hum-6 (Unconventional myosin heavy chain 6) in Caenorhabditis elegans

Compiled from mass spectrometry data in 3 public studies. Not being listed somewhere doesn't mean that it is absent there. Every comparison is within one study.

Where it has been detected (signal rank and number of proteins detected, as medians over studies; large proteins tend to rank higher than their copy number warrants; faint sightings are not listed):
* young adult | #2100 of 4900 (1 study)
* L4 larva | #2700 of 6000 (1 study)
* whole body | #3000 of 5300 (1 study)

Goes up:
* day 6 vs day 0, wild type, in insoluble protein aggregates from Caenorhabditis elegans: 2.7× (n=3)